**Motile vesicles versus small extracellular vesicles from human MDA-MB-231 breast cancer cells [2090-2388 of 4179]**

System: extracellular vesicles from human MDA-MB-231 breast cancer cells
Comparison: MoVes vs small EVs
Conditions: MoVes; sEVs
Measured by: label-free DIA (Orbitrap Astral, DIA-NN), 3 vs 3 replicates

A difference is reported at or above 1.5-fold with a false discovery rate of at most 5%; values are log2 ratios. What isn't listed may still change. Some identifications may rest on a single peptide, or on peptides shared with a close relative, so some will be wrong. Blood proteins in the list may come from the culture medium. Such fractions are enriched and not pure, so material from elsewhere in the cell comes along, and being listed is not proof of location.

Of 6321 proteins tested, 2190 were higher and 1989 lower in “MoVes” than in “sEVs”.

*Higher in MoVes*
symbol	description	log2 ratio	consistent replicates
DGLUCY	D-glutamate cyclase, mitochondrial	+2.7	3/3
HACD2	Very-long-chain (3R)-3-hydroxyacyl-CoA dehydratase 2	+2.7	3/3
TPM4	Tropomyosin alpha-4 chain	+2.7	3/3
SSR3	Translocon-associated protein subunit gamma	+2.7	3/3
PLLP	Plasmolipin	+2.7	3/3
FPGS	Folylpolyglutamate synthase, mitochondrial	+2.6	3/3
GALNT6	Polypeptide N-acetylgalactosaminyltransferase 6	+2.6	3/3
GALNT1	Polypeptide N-acetylgalactosaminyltransferase 1	+2.6	3/3
EPHX1	Epoxide hydrolase 1	+2.6	3/3
ARL6IP1	ADP-ribosylation factor-like protein 6-interacting protein 1	+2.6	3/3
RDH11	Retinol dehydrogenase 11	+2.6	3/3
CHCHD6	MICOS complex subunit MIC25	+2.6	3/3
NDUFAF7	Protein arginine methyltransferase NDUFAF7, mitochondrial	+2.6	3/3
PLP2	Proteolipid protein 2	+2.6	3/3
FASTKD1	FAST kinase domain-containing protein 1, mitochondrial	+2.6	3/3
MTG1	Mitochondrial ribosome-associated GTPase 1	+2.6	3/3
SLC30A5	Proton-coupled zinc antiporter SLC30A5	+2.6	3/3
CRYZ	Quinone oxidoreductase	+2.6	3/3
CCDC9B	Coiled-coil domain-containing protein 9B	+2.6	3/3
TPM1	Tropomyosin alpha-1 chain	+2.6	3/3
MCAT	Malonyl-CoA-acyl carrier protein transacylase, mitochondrial	+2.6	3/3
PRELID1	PRELI domain-containing protein 1, mitochondrial	+2.6	3/3
POFUT2	GDP-fucose protein O-fucosyltransferase 2	+2.6	3/3
IER3IP1	Immediate early response 3-interacting protein 1	+2.6	3/3
QSOX2	Sulfhydryl oxidase 2	+2.6	3/3
TCTN3	Tectonic-3	+2.6	3/3
NIF3L1	NIF3-like protein 1	+2.6	3/3
FADS1	Acyl-CoA (8-3)-desaturase	+2.6	3/3
FSTL1	Follistatin-related protein 1	+2.6	3/3
PLOD2	Procollagen-lysine,2-oxoglutarate 5-dioxygenase 2	+2.6	3/3
FAM3A	Protein FAM3A	+2.5	3/3
B4GALT3	Beta-1,4-galactosyltransferase 3	+2.5	3/3
LMAN1	Protein ERGIC-53	+2.5	3/3
PGAP2	Acyltransferase PGAP2	+2.5	3/3
FBXO21	F-box only protein 21	+2.5	3/3
ELMOD2	ELMO domain-containing protein 2	+2.5	3/3
TMEM201	Transmembrane protein 201	+2.5	3/3
ABCB1	ATP-dependent translocase ABCB1	+2.5	3/3
GJB3	Gap junction beta-3 protein	+2.5	3/3
ALDH4A1	Delta-1-pyrroline-5-carboxylate dehydrogenase, mitochondrial	+2.5	3/3
BPNT2	Golgi-resident adenosine 3',5'-bisphosphate 3'-phosphatase	+2.5	3/3
MGST2	Microsomal glutathione S-transferase 2	+2.5	3/3
KDSR	3-ketodihydrosphingosine reductase	+2.5	3/3
MYL9	Myosin regulatory light polypeptide 9	+2.5	3/3
SIL1	Nucleotide exchange factor SIL1	+2.5	3/3
LMAN2	Vesicular integral-membrane protein VIP36	+2.5	3/3
TMEM128	Transmembrane protein 128	+2.5	3/3
HACD3	Very-long-chain (3R)-3-hydroxyacyl-CoA dehydratase 3	+2.5	3/3
MTDH	Protein LYRIC	+2.5	3/3
CIT	Citron Rho-interacting kinase	+2.5	3/3
POMGNT1	Protein O-linked-mannose beta-1,2-N-acetylglucosaminyltransferase 1	+2.5	3/3
MFF	Mitochondrial fission factor	+2.5	3/3
NME3	Nucleoside diphosphate kinase 3	+2.5	3/3
FLAD1	FAD synthase	+2.5	3/3
CYB5R1	NADH-cytochrome b5 reductase 1	+2.5	3/3
ABHD6	Monoacylglycerol lipase ABHD6	+2.5	3/3
ADIPOR2	Adiponectin receptor protein 2	+2.4	2/2
METTL9	Protein-L-histidine N-pros-methyltransferase	+2.4	3/3
NUCB2	Nucleobindin-2	+2.4	3/3
TTC13	Tetratricopeptide repeat protein 13	+2.4	3/3
MGAT2	Alpha-1,6-mannosyl-glycoprotein 2-beta-N-acetylglucosaminyltransferase	+2.4	3/3
NUCB1	Nucleobindin-1	+2.4	3/3
INCENP	Inner centromere protein	+2.4	3/3
CYP51A1	Lanosterol 14-alpha demethylase	+2.4	3/3
GALNT2	Polypeptide N-acetylgalactosaminyltransferase 2	+2.4	3/3
P4HA2	Prolyl 4-hydroxylase subunit alpha-2	+2.4	3/3
UFSP2	Ufm1-specific protease 2	+2.4	3/3
RCC1L	RCC1-like G exchanging factor-like protein	+2.4	3/3
PGP	Glycerol-3-phosphate phosphatase	+2.4	3/3
MYO1D	Unconventional myosin-Id	+2.4	3/3
TM9SF3	Transmembrane 9 superfamily member 3	+2.4	3/3
GALNS	N-acetylgalactosamine-6-sulfatase	+2.4	3/3
SGSH	N-sulphoglucosamine sulphohydrolase	+2.4	3/3
P3H1	Prolyl 3-hydroxylase 1	+2.4	3/3
IGFBP7	Insulin-like growth factor-binding protein 7	+2.4	3/3
ANKMY2	Ankyrin repeat and MYND domain-containing protein 2	+2.4	3/3
FOXRED2	FAD-dependent oxidoreductase domain-containing protein 2	+2.4	3/3
ADGRF1	Adhesion G-protein coupled receptor F1	+2.4	3/3
GCAT	2-amino-3-ketobutyrate coenzyme A ligase, mitochondrial	+2.4	3/3
ALKBH1	Nucleic acid dioxygenase ALKBH1	+2.4	3/3
WLS	Protein wntless homolog	+2.4	3/3
TMED7	Transmembrane emp24 domain-containing protein 7	+2.4	3/3
POGLUT2	Protein O-glucosyltransferase 2	+2.4	3/3
ARSB	Arylsulfatase B	+2.4	3/3
NARS2	Asparaginyl-tRNA synthetase	+2.3	3/3
C1GALT1	Glycoprotein-N-acetylgalactosamine 3-beta-galactosyltransferase 1	+2.3	3/3
COTL1	Coactosin-like protein	+2.3	3/3
ERO1B	ERO1-like protein beta	+2.3	3/3
TMEM205	Transmembrane protein 205	+2.3	3/3
PDE12	2',5'-phosphodiesterase 12	+2.3	3/3
GOLM2	Protein GOLM2	+2.3	3/3
COX15	Heme A synthase COX15	+2.3	3/3
PPIC	Peptidyl-prolyl cis-trans isomerase C	+2.3	3/3
MRM2	rRNA methyltransferase 2, mitochondrial	+2.3	3/3
PCCA	Propionyl-CoA carboxylase alpha chain, mitochondrial	+2.3	3/3
TMEM167A	Protein kish-A	+2.3	3/3
ENTPD3	Ectonucleoside triphosphate diphosphohydrolase 3	+2.3	3/3
CST1	Cystatin-SN	+2.3	3/3
MAN1A2	Mannosyl-oligosaccharide 1,2-alpha-mannosidase IB	+2.3	3/3
CDC25C	M-phase inducer phosphatase 3	+2.3	3/3
ADAM15	Disintegrin and metalloproteinase domain-containing protein 15	+2.3	3/3
TCTN2	Tectonic-2	+2.3	3/3
NADK2	NAD kinase 2, mitochondrial	+2.3	3/3
ABHD4	(Lyso)-N-acylphosphatidylethanolamine lipase	+2.3	3/3
TSN	Translin	+2.3	3/3
DHRS13	Dehydrogenase/reductase SDR family member 13	+2.3	3/3
GPX1	Glutathione peroxidase 1	+2.3	3/3
ZDHHC3	Palmitoyltransferase ZDHHC3	+2.3	3/3
CD302	CD302 antigen	+2.2	3/3
SLC25A23	Mitochondrial adenyl nucleotide antiporter SLC25A23	+2.2	3/3
LDAF1	Lipid droplet assembly factor 1	+2.2	3/3
MYH14	Myosin-14	+2.2	2/2
SCD	Stearoyl-CoA desaturase	+2.2	3/3
CD40	Tumor necrosis factor receptor superfamily member 5	+2.2	3/3
PKD2	Polycystin-2	+2.2	3/3
PLA2G15	Lysosomal phospholipase A and acyltransferase	+2.2	3/3
GRN	Progranulin	+2.2	3/3
ENDOD1	Endonuclease domain-containing 1 protein	+2.2	3/3
ATP6AP1	V-type proton ATPase subunit S1	+2.2	3/3
ACOX3	Peroxisomal acyl-coenzyme A oxidase 3	+2.2	3/3
TMT1A	Thiol S-methyltransferase TMT1A	+2.2	3/3
LRRC8C	Volume-regulated anion channel subunit LRRC8C	+2.2	3/3
HLA-E	HLA class I histocompatibility antigen, alpha chain E	+2.2	3/3
PTRHD1	Putative peptidyl-tRNA hydrolase PTRHD1	+2.2	3/3
PIEZO1	Piezo-type mechanosensitive ion channel component 1	+2.2	3/3
B4GALT7	Beta-1,4-galactosyltransferase 7	+2.2	3/3
CPA4	Carboxypeptidase A4	+2.2	3/3
BTD	Biotinidase	+2.2	3/3
YIPF5	Protein YIPF5	+2.2	3/3
P3H2	Prolyl 3-hydroxylase 2	+2.2	3/3
UGGT2	UDP-glucose:glycoprotein glucosyltransferase 2	+2.2	3/3
ACTA1	Actin, alpha skeletal muscle	+2.2	3/3
B4GALT6	Beta-1,4-galactosyltransferase 6	+2.2	3/3
PSMB9	Proteasome subunit beta type-9	+2.2	3/3
HARS1	Histidine--tRNA ligase, cytoplasmic	+2.2	3/3
SRXN1	Sulfiredoxin-1	+2.2	3/3
NME1	Nucleoside diphosphate kinase A	+2.2	3/3
DTYMK	Thymidylate kinase	+2.2	3/3
YIF1B	Protein YIF1B	+2.2	3/3
ACTBL2	Beta-actin-like protein 2	+2.2	3/3
DDX28	Probable ATP-dependent RNA helicase DDX28	+2.1	3/3
SELENOI	Ethanolaminephosphotransferase 1	+2.1	3/3
TP53I3	Quinone oxidoreductase PIG3	+2.1	3/3
NDST1	Bifunctional heparan sulfate N-deacetylase/N-sulfotransferase 1	+2.1	3/3
CPS1	Carbamoyl-phosphate synthase [ammonia], mitochondrial	+2.1	3/3
GCNT2	N-acetyllactosaminide beta-1,6-N-acetylglucosaminyl-transferase	+2.1	3/3
NPC2	NPC intracellular cholesterol transporter 2	+2.1	3/3
TM9SF1	Transmembrane 9 superfamily member 1	+2.1	3/3
CD274	Programmed cell death 1 ligand 1	+2.1	3/3

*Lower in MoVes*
gene	description	log2 ratio	consistent replicates
EPHX2	Bifunctional epoxide hydrolase 2	-1.4	3/3
EIF3H	Eukaryotic translation initiation factor 3 subunit H	-1.4	3/3
FBXL18	F-box/LRR-repeat protein 18	-1.4	3/3
RPL4	Large ribosomal subunit protein uL4	-1.4	3/3
WDR5	WD repeat-containing protein 5	-1.4	3/3
PRMT1	Protein arginine N-methyltransferase 1	-1.4	3/3
EML4	Echinoderm microtubule-associated protein-like 4	-1.4	3/3
ATXN2	Ataxin-2	-1.4	3/3
HSPA1A	Heat shock 70 kDa protein 1A	-1.4	3/3
EIF4E	Eukaryotic translation initiation factor 4E	-1.4	3/3
PHKG2	Phosphorylase b kinase gamma catalytic chain, liver/testis isoform	-1.4	3/3
SLC29A2	Equilibrative nucleoside transporter 2	-1.4	3/3
CPN1	Carboxypeptidase N catalytic chain	-1.4	3/3
NUP133	Nuclear pore complex protein Nup133	-1.4	3/3
ITCH	E3 ubiquitin-protein ligase Itchy homolog	-1.4	3/3
SULT1C4	Sulfotransferase 1C4	-1.4	3/3
UNC80	Protein unc-80 homolog	-1.4	3/3
ZDHHC20	Palmitoyltransferase ZDHHC20	-1.4	3/3
KHNYN	Protein KHNYN	-1.4	3/3
IFT81	Intraflagellar transport protein 81 homolog	-1.4	3/3
SNU13	NHP2-like protein 1	-1.4	3/3
GATAD2B	Transcriptional repressor p66-beta	-1.4	3/3
GPSM1	G-protein-signaling modulator 1	-1.4	3/3
LIX1L	LIX1-like protein	-1.4	3/3
NHSL3	NHS-like protein 3	-1.4	2/2
CORO2B	Coronin-2B	-1.4	2/2
COG2	Conserved oligomeric Golgi complex subunit 2	-1.4	3/3
GOSR1	Golgi SNAP receptor complex member 1	-1.4	3/3
SEH1L	Nucleoporin SEH1	-1.4	3/3
IDUA	Alpha-L-iduronidase	-1.4	3/3
SPOUT1	28S rRNA (uridine-N(3))-methyltransferase	-1.4	2/2
VPS4B	Vacuolar protein sorting-associated protein 4B	-1.3	3/3
TMEM106A	Transmembrane protein 106A	-1.3	3/3
PSMD11	26S proteasome non-ATPase regulatory subunit 11	-1.3	3/3
NOP14	Nucleolar protein 14	-1.3	3/3
MAP3K20	Mitogen-activated protein kinase kinase kinase 20	-1.3	3/3
KIF21A	Kinesin-like protein KIF21A	-1.3	3/3
DDX24	ATP-dependent RNA helicase DDX24	-1.3	3/3
GTF2I	General transcription factor II-I	-1.3	3/3
PCM1	Pericentriolar material 1 protein	-1.3	3/3
SLC18B1	MFS-type transporter SLC18B1	-1.3	3/3
DCAF7	DDB1- and CUL4-associated factor 7	-1.3	3/3
RPL3	Large ribosomal subunit protein uL3	-1.3	3/3
STAMBP	STAM-binding protein	-1.3	3/3
PRRC2C	Protein PRRC2C	-1.3	3/3
EIF4A2	Eukaryotic initiation factor 4A-II	-1.3	3/3
MROH1	Maestro heat-like repeat-containing protein family member 1	-1.3	3/3
PBRM1	Protein polybromo-1	-1.3	2/2
DAAM1	Disheveled-associated activator of morphogenesis 1	-1.3	3/3
GLA	Alpha-galactosidase A	-1.3	3/3
RAB5A	Ras-related protein Rab-5A	-1.3	3/3
ADAM10	Disintegrin and metalloproteinase domain-containing protein 10	-1.3	3/3
MED24	Mediator of RNA polymerase II transcription subunit 24	-1.3	3/3
FAM111A	Serine protease FAM111A	-1.3	2/2
F2R	Proteinase-activated receptor 1	-1.3	3/3
PSEN2	Presenilin-2	-1.3	3/3
DNAJA2	DnaJ homolog subfamily A member 2	-1.3	3/3
IGLL5	Immunoglobulin lambda-like polypeptide 5	-1.3	3/3
REEP6	Receptor expression-enhancing protein 6	-1.3	3/3
C9orf72	Guanine nucleotide exchange factor C9orf72	-1.3	3/3
CD44	CD44 antigen	-1.3	3/3
RAB6D	Ras-related protein Rab-6D	-1.3	3/3
CDK2	Cyclin-dependent kinase 2	-1.3	3/3
COG8	Conserved oligomeric Golgi complex subunit 8	-1.3	3/3
ALYREF	THO complex subunit 4	-1.3	2/2
CCN2	CCN family member 2	-1.3	3/3
ABCF1	ATP-binding cassette sub-family F member 1	-1.3	3/3
ZDHHC9	Palmitoyltransferase ZDHHC9	-1.3	3/3
CSTF1	Cleavage stimulation factor subunit 1	-1.3	3/3
PLXND1	Plexin-D1	-1.3	3/3
RPL17	Large ribosomal subunit protein uL22	-1.3	3/3
ZFYVE21	Zinc finger FYVE domain-containing protein 21	-1.3	2/2
HNRNPR	Heterogeneous nuclear ribonucleoprotein R	-1.3	3/3
APLF	Aprataxin and PNK-like factor	-1.3	3/3
TSPAN6	Tetraspanin-6	-1.3	3/3
CHERP	Calcium homeostasis endoplasmic reticulum protein	-1.3	3/3
EPS8	Epidermal growth factor receptor kinase substrate 8	-1.3	3/3
VIPAS39	Spermatogenesis-defective protein 39 homolog	-1.3	3/3
IL4R	Interleukin-4 receptor subunit alpha	-1.3	3/3
ASS1	Argininosuccinate synthase	-1.3	3/3
RPS11	Small ribosomal subunit protein uS17	-1.3	3/3
AGO1	Protein argonaute-1	-1.3	3/3
CD9	CD9 antigen	-1.3	3/3
NAMPT	Nicotinamide phosphoribosyltransferase	-1.3	3/3
JOSD1	Josephin-1	-1.3	3/3
NDFIP2	NEDD4 family-interacting protein 2	-1.3	3/3
HNRNPA2B1	Heterogeneous nuclear ribonucleoproteins A2/B1	-1.3	3/3
DCK	Deoxycytidine kinase	-1.3	3/3
U2AF1	Splicing factor U2AF 35 kDa subunit	-1.3	3/3
CDK7	Cyclin-dependent kinase 7	-1.3	3/3
RPL28	Large ribosomal subunit protein eL28	-1.3	3/3
POLDIP3	Polymerase delta-interacting protein 3	-1.3	3/3
RFC4	Replication factor C subunit 4	-1.3	3/3
TRIM47	E3 ubiquitin-protein ligase TRIM47	-1.3	3/3
PCID2	PCI domain-containing protein 2	-1.3	3/3
ARHGAP26	Rho GTPase-activating protein 26	-1.3	3/3
BMPR2	Bone morphogenetic protein receptor type-2	-1.3	3/3
AP1AR	AP-1 complex-associated regulatory protein	-1.3	3/3
AGO2	Protein argonaute-2	-1.3	3/3
ZNRD2	Protein ZNRD2	-1.3	3/3
STRN3	Striatin-3	-1.3	3/3
LAMC1	Laminin subunit gamma-1	-1.3	3/3
EXOSC5	Exosome complex component RRP46	-1.3	3/3
RPS6	Small ribosomal subunit protein eS6	-1.3	3/3
PSMD7	26S proteasome non-ATPase regulatory subunit 7	-1.3	3/3
VAMP3	Vesicle-associated membrane protein 3	-1.3	3/3
CCDC50	Coiled-coil domain-containing protein 50	-1.3	3/3
COPA	Coatomer subunit alpha	-1.3	3/3
PSMD3	26S proteasome non-ATPase regulatory subunit 3	-1.3	3/3
SNX12	Sorting nexin-12	-1.3	3/3
ARID1A	AT-rich interactive domain-containing protein 1A	-1.3	3/3
SCAMP1	Secretory carrier-associated membrane protein 1	-1.3	3/3
ANKRD46	Ankyrin repeat domain-containing protein 46	-1.3	3/3
SLC43A2	Large neutral amino acids transporter small subunit 4	-1.3	3/3
TNC	Tenascin	-1.3	3/3
OSBPL6	Oxysterol-binding protein-related protein 6	-1.3	3/3
RANBP9	Ran-binding protein 9	-1.3	3/3
UGCG	Ceramide glucosyltransferase	-1.3	3/3
ASH2L	Set1/Ash2 histone methyltransferase complex subunit ASH2	-1.3	3/3
PPIL4	Peptidyl-prolyl cis-trans isomerase-like 4	-1.3	3/3
FAT4	Protocadherin Fat 4	-1.3	3/3
UBQLN1	Ubiquilin-1	-1.3	3/3
OSBPL3	Oxysterol-binding protein-related protein 3	-1.3	3/3
PCNT	Pericentrin	-1.3	2/2
NHERF2	Na(+)/H(+) exchange regulatory cofactor NHE-RF2	-1.3	3/3
SND1	Staphylococcal nuclease domain-containing protein 1	-1.3	3/3
RPSA	Small ribosomal subunit protein uS2	-1.3	3/3
TNFSF10	Tumor necrosis factor ligand superfamily member 10	-1.3	3/3
MFSD2A	Sodium-dependent lysophosphatidylcholine symporter 1	-1.3	3/3
TRIM28	Transcription intermediary factor 1-beta	-1.3	3/3
SPRED2	Sprouty-related, EVH1 domain-containing protein 2	-1.3	3/3
CCM2	Cerebral cavernous malformations 2 protein	-1.3	3/3
VAMP4	Vesicle-associated membrane protein 4	-1.3	3/3
HNRNPM	Heterogeneous nuclear ribonucleoprotein M	-1.3	3/3
PRPF8	Pre-mRNA-processing-splicing factor 8	-1.3	3/3
EVI2B	Protein EVI2B	-1.3	3/3
BTAF1	TATA-binding protein-associated factor 172	-1.3	3/3
UHRF1	E3 ubiquitin-protein ligase UHRF1	-1.3	3/3
TGFBR2	TGF-beta receptor type-2	-1.3	3/3
ABCD4	Lysosomal cobalamin transporter ABCD4	-1.3	3/3
ZYX	Zyxin	-1.3	3/3
MAP4K4	Mitogen-activated protein kinase kinase kinase kinase 4	-1.3	3/3
ABHD17C	Alpha/beta hydrolase domain-containing protein 17C	-1.3	3/3
CTTN	Src substrate cortactin	-1.3	3/3
IRF2BP1	Interferon regulatory factor 2-binding protein 1	-1.3	2/2
KDM3B	Lysine-specific demethylase 3B	-1.3	3/3
NOC4L	Nucleolar complex protein 4 homolog	-1.3	3/3
AIMP2	Aminoacyl tRNA synthase complex-interacting multifunctional protein 2	-1.3	3/3
PIK3R4	Phosphoinositide 3-kinase regulatory subunit 4	-1.3	3/3
TUBB4B	Tubulin beta-4B chain	-1.3	3/3